**OSJNBb0014I10.6 Putative adapter protein SPIKE1 in Oryza sativa**

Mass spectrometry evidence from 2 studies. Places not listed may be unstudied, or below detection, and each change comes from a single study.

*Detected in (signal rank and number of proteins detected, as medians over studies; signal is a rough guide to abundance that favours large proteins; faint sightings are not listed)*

  cultured cells | #780 of 1900 (1 study)

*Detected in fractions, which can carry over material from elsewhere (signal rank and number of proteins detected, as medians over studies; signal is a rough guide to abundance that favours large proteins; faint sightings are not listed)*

  leaf sheath, plasma membrane | #21 of 1900 (1 study)
  etiolated seedling, plasma membrane | #55 of 1500 (1 study)
  leaf, plasma membrane | #71 of 2000 (1 study)